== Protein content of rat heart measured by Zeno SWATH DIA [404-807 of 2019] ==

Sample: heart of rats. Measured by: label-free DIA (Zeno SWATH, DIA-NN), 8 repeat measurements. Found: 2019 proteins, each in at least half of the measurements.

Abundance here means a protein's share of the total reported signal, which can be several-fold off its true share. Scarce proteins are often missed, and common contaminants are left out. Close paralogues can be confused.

symbol,protein name,amount (ppm)
Rpl10a,Large ribosomal subunit protein uL1,300
Pdia3,Protein disulfide-isomerase A3,300
Calr,Calreticulin,300
Rpl13,Large ribosomal subunit protein eL13,300
Atox1,Copper transport protein ATOX1,290
Mt-nd5,NADH-ubiquinone oxidoreductase chain 5,290
Rpl7a,Large ribosomal subunit protein eL8,290
Rpl10,Large ribosomal subunit protein uL16,290
Apoh,Beta-2-glycoprotein 1,290
Anp32a,Acidic leucine-rich nuclear phosphoprotein 32 family member A,290
Calu,Calumenin,290
Timm8a,Mitochondrial import inner membrane translocase subunit Tim8 A,280
Rps2,Small ribosomal subunit protein uS5,280
Ppib,Peptidyl-prolyl cis-trans isomerase B,280
Serpina6,Corticosteroid-binding globulin,280
Hmgb2,High mobility group protein B2,280
Stip1,Stress-induced-phosphoprotein 1,280
Itgb1,Integrin beta-1,280
Arhgdia,Rho GDP-dissociation inhibitor 1,280
Cd59,CD59 glycoprotein,280
Auh,"Methylglutaconyl-CoA hydratase, mitochondrial",280
Acp1,Low molecular weight phosphotyrosine protein phosphatase,280
Fn1,Fibronectin,280
Capzb,F-actin-capping protein subunit beta,280
Map1,T-kininogen 1,270
Acyp2,Acylphosphatase-2,270
Pnpo,Pyridoxine-5'-phosphate oxidase,270
Hsp90b1,Endoplasmin,270
Ybx1,Y-box-binding protein 1,270
Dmd,Dystrophin,270
Ppif,"Peptidyl-prolyl cis-trans isomerase F, mitochondrial",270
Rpl17,Large ribosomal subunit protein uL22,270
Cp,Ceruloplasmin,270
Opa1,"Dynamin-like GTPase OPA1, mitochondrial",270
Clybl,"Citramalyl-CoA lyase, mitochondrial",260
Rpsa,Small ribosomal subunit protein uS2,260
Sh3kbp1,SH3 domain-containing kinase-binding protein 1,260
Hnrnph2,Heterogeneous nuclear ribonucleoprotein H2,260
Rpl8,Large ribosomal subunit protein uL2,260
Myl9,Myosin regulatory light polypeptide 9,250
Mlip,Muscular LMNA-interacting protein,250
Lypla1,Acyl-protein thioesterase 1,250
Igg-2a,Ig gamma-2A chain C region,250
Nedd8,Ubiquitin-like protein NEDD8,250
Cdk16,Cyclin-dependent kinase 16,250
Clic4,Chloride intracellular channel protein 4,250
Rpl35,Large ribosomal subunit protein uL29,250
Arf5,ADP-ribosylation factor 5,250
Cnrip1,CB1 cannabinoid receptor-interacting protein 1,250
Rps16,Small ribosomal subunit protein uS9,240
Hnrnpdl,Heterogeneous nuclear ribonucleoprotein D-like,240
Rpl35a,Large ribosomal subunit protein eL33,240
Itih3,Inter-alpha-trypsin inhibitor heavy chain H3,240
Cmbl,Carboxymethylenebutenolidase homolog,240
Rps27,Small ribosomal subunit protein eS27,240
Ociad1,OCIA domain-containing protein 1,240
Synpo2,Synaptopodin-2,240
Atic,Bifunctional purine biosynthesis protein ATIC,240
Prkaca,cAMP-dependent protein kinase catalytic subunit alpha,240
Rps3,Small ribosomal subunit protein uS3,240
Suox,"Sulfite oxidase, mitochondrial",240
Psma1,Proteasome subunit alpha type-1,230
Hsp90aa1,Heat shock protein HSP 90-alpha,230
Mccc1,"Methylcrotonoyl-CoA carboxylase subunit alpha, mitochondrial",230
Rps15a,Small ribosomal subunit protein uS8,230
Atp1a2,Sodium/potassium-transporting ATPase subunit alpha-2,230
Ptges3,Prostaglandin E synthase 3,230
Kng1,Kininogen-1,230
Rpl18,Large ribosomal subunit protein eL18,230
Dstn,Destrin,230
Ctsd,Cathepsin D,230
Lrpprc,"Leucine-rich PPR motif-containing protein, mitochondrial",230
Maob,Amine oxidase [flavin-containing] B,230
Dnm1l,Dynamin-1-like protein,230
Rpl19,Large ribosomal subunit protein eL19,230
Rab11b,Ras-related protein Rab-11B,230
Ak4,"Adenylate kinase 4, mitochondrial",230
Adprhl1,Inactive ADP-ribosyltransferase ARH2,230
Plg,Plasminogen,230
Cltb,Clathrin light chain B,230
Qdpr,Dihydropteridine reductase,220
Psma7,Proteasome subunit alpha type-7,220
Rpl27a,Large ribosomal subunit protein uL15,220
Rps4x,Small ribosomal subunit protein eS4,220
Lsr,Lipolysis-stimulated lipoprotein receptor,220
Tuba8,Tubulin alpha-8 chain,220
Vamp3,Vesicle-associated membrane protein 3,220
Rpl14,Large ribosomal subunit protein eL14,220
Aldh9a1,4-trimethylaminobutyraldehyde dehydrogenase,220
Cdh2,Cadherin-2,220
Col5a1,Collagen alpha-1(V) chain,220
Cdc42,Cell division control protein 42 homolog,220
Pgls,6-phosphogluconolactonase,220
Cltc,Clathrin heavy chain 1,210
Ppp2r1b,Serine/threonine-protein phosphatase 2A 65 kDa regulatory subunit A beta isoform,210
Cstb,Cystatin-B,210
Cct3,T-complex protein 1 subunit gamma,210
Rpl34,Large ribosomal subunit protein eL34,210
Cmpk1,UMP-CMP kinase,210
Letm1,Mitochondrial proton/calcium exchanger protein,210
Clu,Clusterin,210
Gsn,Gelsolin,210
Canx,Calnexin,210
Ube2v2,Ubiquitin-conjugating enzyme E2 variant 2,210
Gpx3,Glutathione peroxidase 3,210
Ywhah,14-3-3 protein eta,210
Lpp,Lipoma-preferred partner homolog,210
Kyat3,Kynurenine--oxoglutarate transaminase 3,210
Cyb5a,Cytochrome b5,210
Dctn2,Dynactin subunit 2,200
Rpl31,Large ribosomal subunit protein eL31,200
Rps18,Small ribosomal subunit protein uS13,200
Nono,Non-POU domain-containing octamer-binding protein,200
Rpl11,Large ribosomal subunit protein uL5,200
Fth1,Ferritin heavy chain,200
Nutf2,Nuclear transport factor 2,200
Krt18,"Keratin, type I cytoskeletal 18",200
Lonp1,"Lon protease homolog, mitochondrial",200
Slc27a1,Long-chain fatty acid transport protein 1,200
Ola1,Obg-like ATPase 1,200
Cd47,Leukocyte surface antigen CD47,200
Eloc,Elongin-C,200
Rack1,Small ribosomal subunit protein RACK1,200
Septin7,Septin-7,190
Nampt,Nicotinamide phosphoribosyltransferase,190
Tmem38a,Trimeric intracellular cation channel type A,190
Aldh5a1,"Succinate-semialdehyde dehydrogenase, mitochondrial",190
Gpsm1,G-protein-signaling modulator 1,190
Glrx3,Glutaredoxin-3,190
S100a4,Protein S100-A4,190
Rpl13a,Large ribosomal subunit protein uL13,190
Dpysl3,Dihydropyrimidinase-related protein 3,190
Gcsh,"Glycine cleavage system H protein, mitochondrial",190
Cct2,T-complex protein 1 subunit beta,190
Actn1,Alpha-actinin-1,190
Hnrnpa1,Heterogeneous nuclear ribonucleoprotein A1,190
Gstp1,Glutathione S-transferase P,190
Carhsp1,Calcium-regulated heat stable protein 1,190
Vcan,Versican core protein,190
Tst,Thiosulfate sulfurtransferase,190
Ccdc50,Coiled-coil domain-containing protein 50,190
Jph2,Junctophilin-2,190
Banf1,Barrier-to-autointegration factor,190
Rnh1,Ribonuclease inhibitor,190
Lman1,Protein ERGIC-53,190
Gstt2,Glutathione S-transferase theta-2,190
Hnrnpd,Heterogeneous nuclear ribonucleoprotein D0,180
Idh1,Isocitrate dehydrogenase [NADP] cytoplasmic,180
Tbca,Tubulin-specific chaperone A,180
Palmd,Palmdelphin,180
Timm44,Mitochondrial import inner membrane translocase subunit TIM44,180
Rps11,Small ribosomal subunit protein uS17,180
Coq7,"NADPH-dependent 3-demethoxyubiquinone 3-hydroxylase, mitochondrial",180
Hnrnpm,Heterogeneous nuclear ribonucleoprotein M,180
Mcpt1,Mast cell protease 1,180
Ube2d3,Ubiquitin-conjugating enzyme E2 D3,180
Ncl,Nucleolin,180
Myo1c,Unconventional myosin-Ic,180
Rpl23,Large ribosomal subunit protein uL14,180
Vat1,Synaptic vesicle membrane protein VAT-1 homolog,180
Bckdhb,"2-oxoisovalerate dehydrogenase subunit beta, mitochondrial",170
Aldh1a1,Aldehyde dehydrogenase 1A1,170
Rps14,Small ribosomal subunit protein uS11,170
Cct5,T-complex protein 1 subunit epsilon,170
Serbp1,SERPINE1 mRNA-binding protein 1,170
Gnb1,Guanine nucleotide-binding protein G(I)/G(S)/G(T) subunit beta-1,170
Fahd1,"Oxaloacetate tautomerase FAHD1, mitochondrial",170
Coq3,"Ubiquinone biosynthesis O-methyltransferase, mitochondrial",170
Pno1,RNA-binding protein PNO1,170
Hspa4,Heat shock 70 kDa protein 4,170
Ppp2ca,Serine/threonine-protein phosphatase 2A catalytic subunit alpha isoform,170
S100a6,Protein S100-A6,170
Srsf2,Serine/arginine-rich splicing factor 2,170
St13,Hsc70-interacting protein,170
Fahd2a,"Oxaloacetate tautomerase Fahd2a, mitochondrial",170
Kif5b,Kinesin-1 heavy chain,170
Gpd1,"Glycerol-3-phosphate dehydrogenase [NAD(+)], cytoplasmic",170
Rab6a,Ras-related protein Rab-6A,170
Timm21,Mitochondrial import inner membrane translocase subunit Tim21,170
Dynll1,"Dynein light chain 1, cytoplasmic",170
Tmem126a,Transmembrane protein 126A,170
Rps9,Small ribosomal subunit protein uS4,170
Rps7,Small ribosomal subunit protein eS7,170
Cdv3,Protein CDV3 homolog,160
Cdc37,Hsp90 co-chaperone Cdc37,160
Pacsin2,Protein kinase C and casein kinase substrate in neurons 2 protein,160
Nid2,Nidogen-2,160
Hnrnpc,Heterogeneous nuclear ribonucleoprotein C,160
Coq6,"Ubiquinone biosynthesis monooxygenase COQ6, mitochondrial",160
Aldh7a1,Alpha-aminoadipic semialdehyde dehydrogenase,160
Rpl15,Large ribosomal subunit protein eL15,160
Ilk,Scaffold protein ILK,160
Macroh2a1,Core histone macro-H2A.1,160
Hspa1a/Hspa1b,Heat shock 70 kDa protein 1A,160
Akr1b7,Aldo-keto reductase family 1 member B7,160
Oat,"Ornithine aminotransferase, mitochondrial",160
Epdr1,Mammalian ependymin-related protein 1,160
Bzw2,eIF5-mimic protein 1,160
Gnb2,Guanine nucleotide-binding protein G(I)/G(S)/G(T) subunit beta-2,160
Skp1,S-phase kinase-associated protein 1,160
Rpl7,Large ribosomal subunit protein uL30,160
Lmnb1,Lamin-B1,150
Bgn,Biglycan,150
Rpl21,Large ribosomal subunit protein eL21,150
Ssbp1,"Single-stranded DNA-binding protein, mitochondrial",150
Taldo1,Transaldolase,150
Ywhab,14-3-3 protein beta/alpha,150
Ank3,Ankyrin-3,150
Hmgcl,"Hydroxymethylglutaryl-CoA lyase, mitochondrial",150
Septin2,Septin-2,150
Psmb7,Proteasome subunit beta type-7,150
Hsd17b8,(3R)-3-hydroxyacyl-CoA dehydrogenase,150
Prelp,Prolargin,150
Serpina3n,Serine protease inhibitor A3N,150
Pmpca,Mitochondrial-processing peptidase subunit alpha,150
Ephx2,Bifunctional epoxide hydrolase 2,150
Cct4,T-complex protein 1 subunit delta,150
Crkl,Crk-like protein,150
Txn2,"Thioredoxin, mitochondrial",140
Adam1,Disintegrin and metalloproteinase domain-containing protein 1,140
Adh5,Alcohol dehydrogenase class-3,140
Synj2bp,Synaptojanin-2-binding protein,140
Glod4,Glyoxalase domain-containing protein 4,140
Lzic,Protein LZIC,140
Tmem109,Voltage-gated monoatomic cation channel TMEM109,140
Apoc1,Apolipoprotein C-I,140
Khdrbs1,"KH domain-containing, RNA-binding, signal transduction-associated protein 1",140
Gfm1,"Elongation factor G, mitochondrial",140
Psmb1,Proteasome subunit beta type-1,140
Psmc3,26S proteasome regulatory subunit 6A,140
Rpl36,Large ribosomal subunit protein eL36,140
Cd48,CD48 antigen,140
Ppp1cb,Serine/threonine-protein phosphatase PP1-beta catalytic subunit,140
Cap1,Adenylyl cyclase-associated protein 1,140
Slc2a4,"Solute carrier family 2, facilitated glucose transporter member 4",140
Anxa1,Annexin A1,140
Gsta3,Glutathione S-transferase alpha-3,140
Aco1,Cytoplasmic aconitate hydratase,140
Mrpl37,Large ribosomal subunit protein mL37,140
Atad1,Outer mitochondrial transmembrane helix translocase,140
Acsl5,Long-chain-fatty-acid--CoA ligase 5,140
Arpc2,Actin-related protein 2/3 complex subunit 2,140
Ddah1,"N(G),N(G)-dimethylarginine dimethylaminohydrolase 1",140
Ptpmt1,Phosphatidylglycerophosphatase and protein-tyrosine phosphatase 1,130
Acot7,Cytosolic acyl coenzyme A thioester hydrolase,130
Actr2,Actin-related protein 2,130
Rab7a,Ras-related protein Rab-7a,130
Gsta4,Glutathione S-transferase alpha-4,130
Septin11,Septin-11,130
Nt5e,5'-nucleotidase,130
Podxl,Podocalyxin,130
Rmdn1,Regulator of microtubule dynamics protein 1,130
Tagln,Transgelin,130
Diaph1,Protein diaphanous homolog 1,130
Cpq,Carboxypeptidase Q,130
Ctsb,Cathepsin B,130
Ahcy,Adenosylhomocysteinase,130
Serpina3m,Serine protease inhibitor A3M,130
Synpo,Synaptopodin,130
Tfam,"Transcription factor A, mitochondrial",130
Optn,Optineurin,130
Ddx39b,Spliceosome RNA helicase Ddx39b,130
Gars1,Glycine--tRNA ligase,130
Txnl1,Thioredoxin-like protein 1,130
Lap3,Cytosol aminopeptidase,130
Cyb5r3,NADH-cytochrome b5 reductase 3,130
Tomm40,Mitochondrial import receptor subunit TOM40 homolog,130
Tkt,Transketolase,130
Rlc-a,Myosin regulatory light chain RLC-A,130
Hnrnpl,Heterogeneous nuclear ribonucleoprotein L,130
Psmc1,26S proteasome regulatory subunit 4,130
Eef1g,Elongation factor 1-gamma,130
Cttn,Src substrate cortactin,130
Mat2a,S-adenosylmethionine synthase isoform type-2,130
Srsf5,Serine/arginine-rich splicing factor 5,130
Rplp0,Large ribosomal subunit protein uL10,130
Rtn4,Reticulon-4,130
Pdlim7,PDZ and LIM domain protein 7,130
Serping1,Plasma protease C1 inhibitor,130
Elob,Elongin-B,130
Hk2,Hexokinase-2,130
Arl6ip5,PRA1 family protein 3,130
Pgp,Glycerol-3-phosphate phosphatase,130
Pdk1,"[Pyruvate dehydrogenase (acetyl-transferring)] kinase isozyme 1, mitochondrial",130
B2m,Beta-2-microglobulin,130
H1-1,Histone H1.1,130
F2,Prothrombin,120
Aqp1,Aquaporin-1,120
Hibch,"3-hydroxyisobutyryl-CoA hydrolase, mitochondrial",120
Acy1a,Aminoacylase-1A,120
Sccpdh,Saccharopine dehydrogenase-like oxidoreductase,120
Rap1a,Ras-related protein Rap-1A,120
Prkar2a,cAMP-dependent protein kinase type II-alpha regulatory subunit,120
Psma5,Proteasome subunit alpha type-5,120
Mylk3,Myosin light chain kinase 3,120
Coro1b,Coronin-1B,120
Psma4,Proteasome subunit alpha type-4,120
Mvp,Major vault protein,120
Rpl27,Large ribosomal subunit protein eL27,120
Rpl32,Large ribosomal subunit protein eL32,120
Sar1b,Small COPII coat GTPase SAR1B,120
Psma2,Proteasome subunit alpha type-2,120
Pbxip1,Pre-B-cell leukemia transcription factor-interacting protein 1,120
Itpa,Inosine triphosphate pyrophosphatase,120
Pgd,"6-phosphogluconate dehydrogenase, decarboxylating",120
Bpnt1,"3'(2'),5'-bisphosphate nucleotidase 1",120
Map1lc3a,Microtubule-associated protein 1 light chain 3 alpha,120
Mapk14,Mitogen-activated protein kinase 14,120
Fbln5,Fibulin-5,120
Hnrnpf,Heterogeneous nuclear ribonucleoprotein F,120
Hnrnph1,Heterogeneous nuclear ribonucleoprotein H,120
Psme2,Proteasome activator complex subunit 2,120
Pitpna,Phosphatidylinositol transfer protein alpha isoform,120
Mipep,Mitochondrial intermediate peptidase,120
Itga7,Integrin alpha-7,120
Dync1i2,Cytoplasmic dynein 1 intermediate chain 2,120
Gsto1,Glutathione S-transferase omega-1,110
Ezr,Ezrin,110
Actr1a,Alpha-centractin,110
Arpp19,cAMP-regulated phosphoprotein 19,110
Slc19a1,Reduced folate transporter,110
Psma6,Proteasome subunit alpha type-6,110
S100a11,Protein S100-A11,110
Nit2,Omega-amidase NIT2,110
Syncrip,Heterogeneous nuclear ribonucleoprotein Q,110
Ptgr1,Prostaglandin reductase 1,110
Gstz1,Maleylacetoacetate isomerase,110
Pygl,"Glycogen phosphorylase, liver form",110
Hmga1,High mobility group protein HMG-I/HMG-Y,110
Erlin2,Erlin-2,110
Clic1,Chloride intracellular channel protein 1,110
Fdx1,"Adrenodoxin, mitochondrial",110
Gmpr,GMP reductase 1,110
Erp29,Endoplasmic reticulum resident protein 29,110
Psma3,Proteasome subunit alpha type-3,110
Pgrmc1,Membrane-associated progesterone receptor component 1,110
Prepl,Prolyl endopeptidase-like,110
Pmpcb,Mitochondrial-processing peptidase subunit beta,110
Gstm7,Glutathione S-transferase Mu 7,110
Pecr,Peroxisomal trans-2-enoyl-CoA reductase,110
Pkia,cAMP-dependent protein kinase inhibitor alpha,110
Ssr1,Translocon-associated protein subunit alpha,110
Acsm5,"Acyl-coenzyme A synthetase ACSM5, mitochondrial",110
Sord,Sorbitol dehydrogenase,110
Tomm70,Mitochondrial import receptor subunit TOM70,110
Fxn,"Frataxin, mitochondrial",110
Palld,Palladin,110
Rab5a,Ras-related protein Rab-5A,110
Mtpn,Myotrophin,110
Gpx4,Phospholipid hydroperoxide glutathione peroxidase,110
Dmac2l,"ATP synthase subunit s, mitochondrial",110
Rps24,Small ribosomal subunit protein eS24,110
Rad23b,UV excision repair protein RAD23 homolog B,110
Ywhaq,14-3-3 protein theta,110
Tcp1,T-complex protein 1 subunit alpha,110
Nsfl1c,NSFL1 cofactor p47,110
Hagh,"Hydroxyacylglutathione hydrolase, mitochondrial",110
P01836,"Ig kappa chain C region, A allele",110
Lgals9,Galectin-9,110
Myh10,Myosin-10,110
Ctsl,Procathepsin L,100
Abhd14b,Putative protein-lysine deacylase ABHD14B,100
Lrrc59,Leucine-rich repeat-containing protein 59,100
Otub1,Ubiquitin thioesterase OTUB1,100
Eif3j,Eukaryotic translation initiation factor 3 subunit J,100
Kpnb1,Importin subunit beta-1,100
Pdia6,Protein disulfide-isomerase A6,100
Uqcc2,Ubiquinol-cytochrome-c reductase complex assembly factor 2,100
Ckmt1,"Creatine kinase U-type, mitochondrial",100
Them4,Acyl-coenzyme A thioesterase THEM4,100
Adk,Adenosine kinase,100
Crk,Adapter molecule crk,100
Hyou1,Hypoxia up-regulated protein 1,100
Mapt,Microtubule-associated protein tau,100
Cap2,Adenylyl cyclase-associated protein 2,100
Lasp1,LIM and SH3 domain protein 1,100
Gnas,Guanine nucleotide-binding protein G(s) subunit alpha isoforms short,100
Ces1d,Carboxylesterase 1D,100
Itpr2,"Inositol 1,4,5-trisphosphate-gated calcium channel ITPR2",100
Set,Protein SET,100
Ghitm,Growth hormone-inducible transmembrane protein,100
Pafah1b1,Platelet-activating factor acetylhydrolase IB subunit alpha,100
Q642A4,UPF0598 protein C8orf82 homolog,100
Dnaja2,DnaJ homolog subfamily A member 2,100
Rtcb,RNA-splicing ligase RtcB homolog,99
S100a10,Protein S100-A10,99
Pls3,Plastin-3,99
Flot2,Flotillin-2,99
Gstk1,Glutathione S-transferase kappa 1,99
Hp1bp3,Heterochromatin protein 1-binding protein 3,98
Tppp3,Tubulin polymerization-promoting protein family member 3,98
Nap1l4,Nucleosome assembly protein 1-like 4,98
Acsl6,Long-chain-fatty-acid--CoA ligase 6,98
Nedd4,E3 ubiquitin-protein ligase NEDD4,98
Rbbp7,Histone-binding protein RBBP7,97
Csrp1,Cysteine and glycine-rich protein 1,97
Nherf2,Na(+)/H(+) exchange regulatory cofactor NHE-RF2,97
Cxadr,Coxsackievirus and adenovirus receptor homolog,97
Vps36,Vacuolar protein-sorting-associated protein 36,97
Nfs1,Cysteine desulfurase,96
C9,Complement component C9,96
Apob,Apolipoprotein B-100,96
Hsd17b4,Peroxisomal multifunctional enzyme type 2,95
Cndp2,Cytosolic non-specific dipeptidase,95